FERMT2, FERM domain containing kindlin 2, Equus caballus

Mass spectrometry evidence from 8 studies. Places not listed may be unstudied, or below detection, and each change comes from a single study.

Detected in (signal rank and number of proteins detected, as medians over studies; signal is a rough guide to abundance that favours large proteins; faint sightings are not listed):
myofibroblasts | no. 160 of 3200 (1 study)
right ventricle | no. 400 of 4600 (1 study)
superficial digital flexor tendon | no. 480 of 4600 (1 study)
common digital extensor tendon | no. 510 of 3800 (1 study)
deep digital flexor tendon | no. 550 of 3900 (1 study)
left atrium | no. 690 of 3100 (3 studies, 400 to 1400)
right atrium | no. 890 of 3900 (2 studies, 320 to 1500)
left ventricle | no. 930 of 3600 (2 studies, 400 to 1500)
dental pulp | no. 580 of 880 (1 study)
articular cartilage | no. 1200 of 3000 (1 study)
endometrium | no. 1300 of 2000 (1 study)